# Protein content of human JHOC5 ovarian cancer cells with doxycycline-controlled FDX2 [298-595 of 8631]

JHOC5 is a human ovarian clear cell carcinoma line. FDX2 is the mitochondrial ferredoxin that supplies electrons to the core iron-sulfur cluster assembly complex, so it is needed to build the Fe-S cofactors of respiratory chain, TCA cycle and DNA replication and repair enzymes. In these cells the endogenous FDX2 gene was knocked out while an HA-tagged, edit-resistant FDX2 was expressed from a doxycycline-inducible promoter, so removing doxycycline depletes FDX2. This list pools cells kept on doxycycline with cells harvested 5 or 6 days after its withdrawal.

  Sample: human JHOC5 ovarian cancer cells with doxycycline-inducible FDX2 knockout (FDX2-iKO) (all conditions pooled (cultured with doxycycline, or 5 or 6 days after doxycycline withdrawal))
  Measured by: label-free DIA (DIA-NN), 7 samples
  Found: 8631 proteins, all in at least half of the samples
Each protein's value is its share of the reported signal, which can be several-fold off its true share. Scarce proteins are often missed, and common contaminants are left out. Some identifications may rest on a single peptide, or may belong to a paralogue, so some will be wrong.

NUDC (Nuclear migration protein nudC): 550 ppm; BRD2 (Bromodomain-containing protein 2): 550 ppm; FH (Fumarate hydratase, mitochondrial): 550 ppm; EIF2S3 (Eukaryotic translation initiation factor 2 subunit 3): 550 ppm; GNB4 (Guanine nucleotide-binding protein subunit beta-4): 550 ppm; SRSF3 (Serine/arginine-rich splicing factor 3): 550 ppm; PRMT1 (Protein arginine N-methyltransferase 1): 550 ppm; HMGA1 (High mobility group protein HMG-I/HMG-Y): 550 ppm; SLC1A5 (Neutral amino acid transporter B(0)): 550 ppm; NOLC1 (Nucleolar and coiled-body phosphoprotein 1): 540 ppm; SEPTIN11 (Septin-11): 540 ppm; SUMO2 (Small ubiquitin-related modifier 2): 540 ppm; RPL9 (Large ribosomal subunit protein uL6): 540 ppm; MYOF (Myoferlin): 540 ppm; RPS26 (Small ribosomal subunit protein eS26): 540 ppm; UBR4 (E3 ubiquitin-protein ligase UBR4): 540 ppm; SSB (Lupus La protein): 540 ppm.
SNRNP70 (U1 small nuclear ribonucleoprotein 70 kDa): 530 ppm; PPP2R1A (Serine/threonine-protein phosphatase 2A 65 kDa regulatory subunit A alpha isoform): 530 ppm; TALDO1 (Transaldolase): 530 ppm; PSMB6 (Proteasome subunit beta type-6): 530 ppm; SQOR (Sulfide:quinone oxidoreductase, mitochondrial): 530 ppm; ZZEF1 (Zinc finger ZZ-type and EF-hand domain-containing protein 1): 530 ppm; HNRNPL (Heterogeneous nuclear ribonucleoprotein L): 520 ppm; PSMA7 (Proteasome subunit alpha type-7): 520 ppm; PSMA1 (Proteasome subunit alpha type-1): 520 ppm; UBE2I (SUMO-conjugating enzyme UBC9): 520 ppm; SQSTM1 (Sequestosome-1): 520 ppm; LASP1 (LIM and SH3 domain protein 1): 520 ppm; HSD17B10 (3-hydroxyacyl-CoA dehydrogenase type-2): 520 ppm; GDI2 (Rab GDP dissociation inhibitor beta): 520 ppm; TMPO (Lamina-associated polypeptide 2, isoform alpha): 510 ppm; ALYREF (THO complex subunit 4): 510 ppm; ANXA4 (Annexin A4): 510 ppm.
CCT7 (T-complex protein 1 subunit eta): 500 ppm; RUVBL1 (RuvB-like 1): 500 ppm; PA2G4 (Proliferation-associated protein 2G4): 500 ppm; HNRNPR (Heterogeneous nuclear ribonucleoprotein R): 500 ppm; CACYBP (Calcyclin-binding protein): 500 ppm; IGF2BP1 (Insulin-like growth factor 2 mRNA-binding protein 1): 500 ppm; DARS1 (Aspartate--tRNA ligase, cytoplasmic): 490 ppm; SLC25A6 (ADP/ATP translocase 3): 490 ppm; SND1 (Staphylococcal nuclease domain-containing protein 1): 490 ppm; RPN2 (Dolichyl-diphosphooligosaccharide--protein glycosyltransferase subunit 2): 490 ppm; UBA1 (Ubiquitin-like modifier-activating enzyme 1): 490 ppm; SLC44A1 (Choline transporter-like protein 1): 480 ppm; FLII (Protein flightless-1 homolog): 480 ppm; SMC4 (Structural maintenance of chromosomes protein 4): 480 ppm; STIP1 (Stress-induced-phosphoprotein 1): 480 ppm; BLVRB (Flavin reductase (NADPH)): 480 ppm; PFN2 (Profilin-2): 480 ppm.
DHCR24 (Delta(24)-sterol reductase): 480 ppm; RBM3 (RNA-binding protein 3): 480 ppm; SNRPD1 (Small nuclear ribonucleoprotein Sm D1): 470 ppm; LRPPRC (Leucine-rich PPR motif-containing protein, mitochondrial): 470 ppm; ERP29 (Endoplasmic reticulum resident protein 29): 470 ppm; HMGA2 (High mobility group protein HMGI-C): 470 ppm; RSL1D1 (Ribosomal L1 domain-containing protein 1): 470 ppm; PTPN11 (Tyrosine-protein phosphatase non-receptor type 11): 470 ppm; VAPA (Vesicle-associated membrane protein-associated protein A): 460 ppm; CSTB (Cystatin-B): 460 ppm; RPL3 (Large ribosomal subunit protein uL3): 460 ppm; YWHAG (14-3-3 protein gamma): 460 ppm; CAPNS1 (Calpain small subunit 1): 460 ppm; DHX15 (ATP-dependent RNA helicase DHX15): 450 ppm; SNU13 (NHP2-like protein 1): 450 ppm; LAMP2 (Lysosome-associated membrane glycoprotein 2): 450 ppm; ARHGDIA (Rho GDP-dissociation inhibitor 1): 450 ppm.
RAB2B (Ras-related protein Rab-2B): 450 ppm; EZR (Ezrin): 450 ppm; SYNCRIP (Heterogeneous nuclear ribonucleoprotein Q): 450 ppm; MGST3 (Glutathione S-transferase 3, mitochondrial): 450 ppm; PABPC4 (Polyadenylate-binding protein 4): 450 ppm; VDAC3 (Non-selective voltage-gated ion channel VDAC3): 450 ppm; MEAK7 (MTOR-associated protein MEAK7): 440 ppm; PYCR1 (Pyrroline-5-carboxylate reductase 1, mitochondrial): 440 ppm; PSMA5 (Proteasome subunit alpha type-5): 440 ppm; TXNDC5 (Thioredoxin domain-containing protein 5): 440 ppm; SF3B1 (Splicing factor 3B subunit 1): 440 ppm; PYGB (Glycogen phosphorylase, brain form): 440 ppm; DSG2 (Desmoglein-2): 440 ppm; CCAR2 (Cell cycle and apoptosis regulator protein 2): 440 ppm; RCC2 (Protein RCC2): 440 ppm; PSMC5 (26S proteasome regulatory subunit 8): 440 ppm; RPS4X (Small ribosomal subunit protein eS4, X isoform): 430 ppm.
PRDX4 (Peroxiredoxin-4): 430 ppm; RAP1BL/RAP1B (Ras-related protein Rap-1b-like protein): 430 ppm; DBI (Acyl-CoA-binding protein): 430 ppm; ATP5PD (ATP synthase peripheral stalk subunit d, mitochondrial): 430 ppm; ALDH18A1 (Delta-1-pyrroline-5-carboxylate synthase): 430 ppm; SCP2 (Sterol carrier protein 2): 430 ppm; HDLBP (Vigilin): 430 ppm; RAB6A (Ras-related protein Rab-6A): 430 ppm; HSPA4 (Heat shock 70 kDa protein 4): 430 ppm; RPL35A (Large ribosomal subunit protein eL33): 420 ppm; SF3B2 (Splicing factor 3B subunit 2): 420 ppm; GNA13 (Guanine nucleotide-binding protein subunit alpha-13): 420 ppm; VCL (Vinculin): 420 ppm; KPNB1 (Importin subunit beta-1): 420 ppm; EPHX1 (Epoxide hydrolase 1): 420 ppm; PCNA (Proliferating cell nuclear antigen): 420 ppm; ATP5ME (ATP synthase F(0) complex subunit e, mitochondrial): 420 ppm.
MATR3 (Matrin-3): 420 ppm; RNF213 (E3 ubiquitin-protein ligase RNF213): 420 ppm; PSMB2 (Proteasome subunit beta type-2): 410 ppm; SOAT1 (Sterol O-acyltransferase 1): 410 ppm; G3BP1 (Ras GTPase-activating protein-binding protein 1): 410 ppm; NUP93 (Nuclear pore complex protein Nup93): 410 ppm; EIF3H (Eukaryotic translation initiation factor 3 subunit H): 410 ppm; SPTAN1 (Spectrin alpha chain, non-erythrocytic 1): 410 ppm; ANXA3 (Annexin A3): 410 ppm; ARCN1 (Coatomer subunit delta): 400 ppm; NOP58 (Nucleolar protein 58): 400 ppm; ACAT1 (Acetyl-CoA acetyltransferase, mitochondrial): 400 ppm; YWHAQ (14-3-3 protein theta): 400 ppm; GCLM (Glutamate--cysteine ligase regulatory subunit): 400 ppm; ACADM (Medium-chain specific acyl-CoA dehydrogenase, mitochondrial): 400 ppm; ATP2A2 (Sarcoplasmic/endoplasmic reticulum calcium ATPase 2): 400 ppm; EIF4B (Eukaryotic translation initiation factor 4B): 400 ppm.
CSE1L (Exportin-2): 400 ppm; TGM2 (Protein-glutamine gamma-glutamyltransferase 2): 400 ppm; ATIC (Bifunctional purine biosynthesis protein ATIC): 400 ppm; PRMT5 (Protein arginine N-methyltransferase 5): 390 ppm; CORO1C (Coronin-1C): 390 ppm; SPTBN1 (Spectrin beta chain, non-erythrocytic 1): 390 ppm; CCT6A (T-complex protein 1 subunit zeta): 390 ppm; RBBP5 (Retinoblastoma-binding protein 5): 390 ppm; GSR (Glutathione reductase, mitochondrial): 390 ppm; NOP2 (28S rRNA (cytosine(4447)-C(5))-methyltransferase): 390 ppm; EIF4A3 (Eukaryotic initiation factor 4A-III): 390 ppm; DLST (Dihydrolipoyllysine-residue succinyltransferase component of 2-oxoglutarate dehydrogenase complex, mitochondrial): 380 ppm; HLA-E (HLA class I histocompatibility antigen, alpha chain E): 380 ppm; MICAL3 ([F-actin]-monooxygenase MICAL3): 380 ppm; WDR1 (WD repeat-containing protein 1): 380 ppm; HYOU1 (Hypoxia up-regulated protein 1): 380 ppm; TOMM40 (Mitochondrial import receptor subunit TOM40 homolog): 380 ppm.
STT3A (Dolichyl-diphosphooligosaccharide--protein glycosyltransferase subunit STT3A): 380 ppm; ATP5MG (ATP synthase F(0) complex subunit g, mitochondrial): 380 ppm; ACTR3 (Actin-related protein 3): 380 ppm; RBM14 (RNA-binding protein 14): 380 ppm; ERLIN1 (Erlin-1): 370 ppm; AP2B1 (AP-2 complex subunit beta): 370 ppm; FASN (Fatty acid synthase): 370 ppm; S100A10 (Protein S100-A10): 370 ppm; GLUD1 (Glutamate dehydrogenase 1, mitochondrial): 370 ppm; MCM5 (DNA replication licensing factor MCM5): 370 ppm; RPS27 (Small ribosomal subunit protein eS27): 370 ppm; LGALSL (Galectin-related protein): 370 ppm; KHSRP (Far upstream element-binding protein 2): 370 ppm; COX5B (Cytochrome c oxidase subunit 5B, mitochondrial): 370 ppm; STRBP (Spermatid perinuclear RNA-binding protein): 370 ppm; JPT2 (Jupiter microtubule associated homolog 2): 360 ppm; MDH1 (Malate dehydrogenase, cytoplasmic): 360 ppm.
ELAVL1 (ELAV-like protein 1): 360 ppm; APOL2 (Apolipoprotein L2): 360 ppm; NUP58 (Nucleoporin p58/p45): 360 ppm; EIF4G1 (Eukaryotic translation initiation factor 4 gamma 1): 360 ppm; PSME3 (Proteasome activator complex subunit 3): 360 ppm; PPA2 (Inorganic pyrophosphatase 2, mitochondrial): 360 ppm; MRPL12 (Large ribosomal subunit protein bL12m): 350 ppm; PLS3 (Plastin-3): 350 ppm; TM9SF3 (Transmembrane 9 superfamily member 3): 350 ppm; GAR1 (H/ACA ribonucleoprotein complex subunit 1): 350 ppm; SRSF9 (Serine/arginine-rich splicing factor 9): 350 ppm; NCAPH (Condensin complex subunit 2): 350 ppm; TSN (Translin): 350 ppm; PDIA4 (Protein disulfide-isomerase A4): 350 ppm; PHF2 (Lysine-specific demethylase PHF2): 350 ppm; ALDH1A3 (Retinaldehyde dehydrogenase 3): 350 ppm; ACTR2 (Actin-related protein 2): 350 ppm.
PSMC2 (26S proteasome regulatory subunit 7): 350 ppm; NME1 (Nucleoside diphosphate kinase A): 350 ppm; MARCKS (Myristoylated alanine-rich C-kinase substrate): 340 ppm; BCAP31 (B-cell receptor-associated protein 31): 340 ppm; SUB1 (Activated RNA polymerase II transcriptional coactivator p15): 340 ppm; NARS1 (Asparagine--tRNA ligase, cytoplasmic): 340 ppm; PEA15 (Astrocytic phosphoprotein PEA-15): 340 ppm; SF3A1 (Splicing factor 3A subunit 1): 340 ppm; NIPSNAP1 (Protein NipSnap homolog 1): 330 ppm; PFKP (ATP-dependent 6-phosphofructokinase, platelet type): 330 ppm; RNPS1 (RNA-binding protein with serine-rich domain 1): 330 ppm; PRKDC (DNA-dependent protein kinase catalytic subunit): 330 ppm; HADHA (Trifunctional enzyme subunit alpha, mitochondrial): 330 ppm; MAGEA10 (Melanoma-associated antigen 10): 330 ppm; MARK1 (Serine/threonine-protein kinase MARK1): 330 ppm; LAMA3 (Laminin subunit alpha-3): 330 ppm; PTMS (Parathymosin): 330 ppm.
PSAT1 (Phosphoserine aminotransferase): 330 ppm; DCAF13 (DDB1- and CUL4-associated factor 13): 330 ppm; RBBP4 (Histone-binding protein RBBP4): 330 ppm; ANP32A (Acidic leucine-rich nuclear phosphoprotein 32 family member A): 330 ppm; ASNS (Asparagine synthetase [glutamine-hydrolyzing]): 330 ppm; DEK (Protein DEK): 330 ppm; TRMT6 (tRNA (adenine(58)-N(1))-methyltransferase non-catalytic subunit TRM6): 330 ppm; ACLY (ATP-citrate synthase): 330 ppm; SRP9 (Signal recognition particle 9 kDa protein): 320 ppm; ESYT1 (Extended synaptotagmin-1): 320 ppm; OCIAD2 (OCIA domain-containing protein 2): 320 ppm; NRAS (GTPase NRas): 320 ppm; TMED9 (Transmembrane emp24 domain-containing protein 9): 320 ppm; RANBP1 (Ran-specific GTPase-activating protein): 320 ppm; MAGOH/MAGOHB (Protein mago nashi homolog): 320 ppm; CD46 (Membrane cofactor protein): 320 ppm; MAP4 (Microtubule-associated protein 4): 320 ppm.
ACAT2 (Acetyl-CoA acetyltransferase, cytosolic): 320 ppm; DPP9 (Dipeptidyl peptidase 9): 320 ppm; UQCRC1 (Cytochrome b-c1 complex subunit 1, mitochondrial): 320 ppm; RAB18 (Ras-related protein Rab-18): 320 ppm; ACOT9 (Acyl-coenzyme A thioesterase 9, mitochondrial): 320 ppm; MT-CO2 (Cytochrome c oxidase subunit 2): 320 ppm; ATP5PB (ATP synthase peripheral stalk subunit b, mitochondrial): 320 ppm; YWHAH (14-3-3 protein eta): 320 ppm; SERPINH1 (Serpin H1): 320 ppm; F11R (Junctional adhesion molecule A): 320 ppm; KIF1B (Kinesin-like protein KIF1B): 310 ppm; ERH (Enhancer of rudimentary homolog): 310 ppm; ERLIN2 (Erlin-2): 310 ppm; PSMA3 (Proteasome subunit alpha type-3): 310 ppm; FDFT1 (Squalene synthase): 310 ppm; CYB5R3 (NADH-cytochrome b5 reductase 3): 310 ppm; LBR (Delta(14)-sterol reductase LBR): 310 ppm.
HNRNPDL (Heterogeneous nuclear ribonucleoprotein D-like): 310 ppm; PRPF19 (Pre-mRNA-processing factor 19): 310 ppm; HDAC1 (Histone deacetylase 1): 310 ppm; SARS2 (Serine--tRNA ligase, mitochondrial): 310 ppm; FSCN1 (Fascin): 310 ppm; CAPN2 (Calpain-2 catalytic subunit): 310 ppm; PGAM1 (Phosphoglycerate mutase 1): 310 ppm; AAAS (Aladin): 310 ppm; SNRPA1 (U2 small nuclear ribonucleoprotein A'): 310 ppm; S100A13 (Protein S100-A13): 300 ppm; EIF4H (Eukaryotic translation initiation factor 4H): 300 ppm; CAPZB (F-actin-capping protein subunit beta): 300 ppm; FUBP3 (Far upstream element-binding protein 3): 300 ppm; NHP2 (H/ACA ribonucleoprotein complex subunit 2): 300 ppm; LTA4H (Leukotriene A-4 hydrolase): 300 ppm; RPL15 (Large ribosomal subunit protein eL15): 300 ppm; SUPT16H (FACT complex subunit SPT16): 300 ppm.
SRRM2 (Serine/arginine repetitive matrix protein 2): 300 ppm; EIF2S1 (Eukaryotic translation initiation factor 2 subunit 1): 300 ppm; ABCA1 (Phospholipid-transporting ATPase ABCA1): 300 ppm; RHOC (Rho-related GTP-binding protein RhoC): 300 ppm; PSMD1 (26S proteasome non-ATPase regulatory subunit 1): 290 ppm; TMCO1 (Calcium load-activated calcium channel): 290 ppm; SMC2 (Structural maintenance of chromosomes protein 2): 290 ppm; PSMD2 (26S proteasome non-ATPase regulatory subunit 2): 290 ppm; PNKP (Bifunctional polynucleotide phosphatase/kinase): 290 ppm; YARS1 (Tyrosine--tRNA ligase, cytoplasmic): 290 ppm; PABPN1 (Polyadenylate-binding protein 2): 290 ppm; ZNF207 (BUB3-interacting and GLEBS motif-containing protein ZNF207): 290 ppm; PSMD14 (26S proteasome non-ATPase regulatory subunit 14): 290 ppm; TARS1 (Threonine--tRNA ligase 1, cytoplasmic): 290 ppm; DPP4 (Dipeptidyl peptidase 4): 290 ppm; TOP1 (DNA topoisomerase 1): 290 ppm; PYCR2 (Pyrroline-5-carboxylate reductase 2): 290 ppm.
CAPRIN1 (Caprin-1): 280 ppm; SRSF2 (Serine/arginine-rich splicing factor 2): 280 ppm; IARS1 (Isoleucine--tRNA ligase, cytoplasmic): 280 ppm; HADHB (Trifunctional enzyme subunit beta, mitochondrial): 280 ppm; RBM8A (RNA-binding protein 8A): 280 ppm; SARNP (SAP domain-containing ribonucleoprotein): 280 ppm; COPA (Coatomer subunit alpha): 280 ppm; ITGA3 (Integrin alpha-3): 280 ppm; RTCB (RNA-splicing ligase RtcB homolog): 280 ppm; BUB3 (Mitotic checkpoint protein BUB3): 280 ppm; RAD23B (UV excision repair protein RAD23 homolog B): 280 ppm; STEAP3 (Metalloreductase STEAP3): 280 ppm; EIF2S2 (Eukaryotic translation initiation factor 2 subunit 2): 280 ppm; PSMD12 (26S proteasome non-ATPase regulatory subunit 12): 270 ppm; CTSD (Cathepsin D): 270 ppm; HNRNPUL1 (Heterogeneous nuclear ribonucleoprotein U-like protein 1): 270 ppm; PGRMC2 (Membrane-associated progesterone receptor component 2): 270 ppm.
UQCRFS1 (Cytochrome b-c1 complex subunit Rieske, mitochondrial): 270 ppm; TARDBP (TAR DNA-binding protein 43): 270 ppm; RPL28 (Large ribosomal subunit protein eL28): 270 ppm; ERO1A (ERO1-like protein alpha): 270 ppm; ACSL4 (Long-chain-fatty-acid--CoA ligase 4): 270 ppm; IQGAP1 (Ras GTPase-activating-like protein IQGAP1): 270 ppm; SKP1 (S-phase kinase-associated protein 1): 270 ppm; PPP1CB (Serine/threonine-protein phosphatase PP1-beta catalytic subunit): 270 ppm; PPP1CA (Serine/threonine-protein phosphatase PP1-alpha catalytic subunit): 270 ppm; TPT1 (Translationally-controlled tumor protein): 270 ppm; PRPF8 (Pre-mRNA-processing-splicing factor 8): 270 ppm; SFXN3 (Sideroflexin-3): 270 ppm; PFDN2 (Prefoldin subunit 2): 270 ppm; SNRPA (U1 small nuclear ribonucleoprotein A): 270 ppm; YBX3 (Y-box-binding protein 3): 270 ppm; GNB1 (Guanine nucleotide-binding protein G(I)/G(S)/G(T) subunit beta-1): 270 ppm; IMMT (MICOS complex subunit MIC60): 270 ppm.
PSMC4 (26S proteasome regulatory subunit 6B): 270 ppm; AK2 (Adenylate kinase 2, mitochondrial): 260 ppm; SNRNP200 (U5 small nuclear ribonucleoprotein 200 kDa helicase): 260 ppm; SEPTIN9 (Septin-9): 260 ppm; PSMA6 (Proteasome subunit alpha type-6): 260 ppm; DDX1 (ATP-dependent RNA helicase DDX1): 260 ppm; MAPRE1 (Microtubule-associated protein RP/EB family member 1): 260 ppm; M6PR (Cation-dependent mannose-6-phosphate receptor): 260 ppm; TRAP1 (Heat shock protein 75 kDa, mitochondrial): 260 ppm.